Title: Small molecules identified in Caenorhabditis elegans worm-body extracts

Caenorhabditis elegans nematodes were grown in shaking liquid culture on Escherichia coli OP50 as food, and the worm bodies were separated from the medium and extracted to capture the endo-metabolome. Wild-type worms were pooled with glo-1 null mutants, which lack intestinal lysosome-related organelles, and with mutants in cest-33, one of the worm's carboxylesterase genes. Compounds were named by matching fragment spectra to reference libraries, so only a small part of the metabolome is covered.

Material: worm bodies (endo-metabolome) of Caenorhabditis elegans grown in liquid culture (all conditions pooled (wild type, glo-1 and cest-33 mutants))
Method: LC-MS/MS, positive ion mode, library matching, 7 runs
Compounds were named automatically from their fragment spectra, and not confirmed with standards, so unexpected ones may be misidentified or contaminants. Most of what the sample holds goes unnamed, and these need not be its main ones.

Compound,Runs seen in
N-Acetylhistidine,3/7
N6-Threonylcarbamoyladenosine,3/7
Phosphocholine,3/7
Choline,2/7
cyclo(Tyr-Pro),2/7
Guanine,2/7
Indole-3-carboxylic acid,2/7
"N,N'-Diacetylputrescine",2/7
N-Acetylglucosamine,2/7
Pantothenic acid,2/7
Phenylacetylcarnitine,2/7

Polar metabolites of one-carbon, lipid-headgroup and nucleotide metabolism are prominent, including choline, phosphocholine, guanine and the modified tRNA nucleoside N6-threonylcarbamoyladenosine. Some compounds, such as cyclo(Tyr-Pro), may come partly from the bacterial food rather than the worms themselves.